# Zasp66 – Z band alternatively spliced PDZ-motif protein 66, isoform E in Drosophila melanogaster

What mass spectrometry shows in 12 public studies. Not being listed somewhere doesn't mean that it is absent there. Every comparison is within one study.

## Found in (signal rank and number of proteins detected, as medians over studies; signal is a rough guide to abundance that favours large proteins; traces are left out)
* head; #230 of 5300 (3 studies, 130 to 460)
* prepupa; #300 of 6900 (1 study)
* whole body; #280 of 3100 (3 studies, 100 to 350)
* flight muscle; #320 of 2200 (1 study)
* female reproductive tract; #360 of 1700 (1 study)
* larva; #710 of 5100 (2 studies, 290 to 1100)
* male accessory gland; #720 of 1600 (1 study)
* testis; #2400 of 5700 (1 study)

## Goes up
* P. entomophila infection (16 h) vs uninfected — dissected guts of adult female Drosophila melanogaster — 1.8-fold (n=5)

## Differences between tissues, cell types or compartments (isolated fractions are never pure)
* jump muscle vs flight muscle — Drosophila melanogaster — 2.1-fold higher (n=2)